== Polar metabolites in vehicle-treated human BT-474 breast cancer cells (negative-mode targeted LC-MS) ==

BT-474 is a human breast cancer cell line grown here in RPMI-1640 with dialyzed fetal bovine serum. These are vehicle (DMSO) control cells from a Fasnall dose series, harvested after 24 h by extraction in cold 80% methanol. A targeted panel of amino acids, organic acids, cofactors, free fatty acids and acyl-CoAs was measured in negative ion mode.

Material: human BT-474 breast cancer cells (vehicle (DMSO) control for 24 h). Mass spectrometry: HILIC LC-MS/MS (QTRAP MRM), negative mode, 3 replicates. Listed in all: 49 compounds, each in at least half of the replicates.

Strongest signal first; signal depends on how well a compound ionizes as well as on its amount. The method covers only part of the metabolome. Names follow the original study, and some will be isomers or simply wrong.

Glutamic acid; Taurine; Malic acid; Aspartic acid; Alanine; NAD+; Arginine; Asparagine; 2-Oxoglutaric acid; Glucose; Phenylalanine; Palmitic acid; myo-Inositol; Fumaric acid; Butyric acid.
Succinic acid; Pyruvic acid; Lactic acid; GSSG; FAD; Acetic acid; Coenzyme A; Acetyl-CoA; NADH; Palmitoleic acid; Formic acid; Propionic acid; Butyryl-CoA; Myristic acid; Cysteine.
Palmitoyl-CoA; Stearic acid; Ascorbic acid; NADPH; Oleoyl-CoA; Oxaloacetic acid; Citrulline; Uric acid; Cystine; HMG-CoA; Palmitoleoyl-CoA; Folic acid; Malonyl-CoA; Myristoyl-CoA; Propionyl-CoA.
Succinyl-CoA; Lauroyl-CoA; Octanoyl-CoA; Riboflavin.

Glutamate, taurine, malate and aspartate give the strongest signals, while acyl-CoAs such as octanoyl-, lauroyl- and myristoyl-CoA sit near the bottom. Signal in targeted negative-mode MS depends strongly on how well each compound ionizes, so ranks are not a direct measure of relative amount.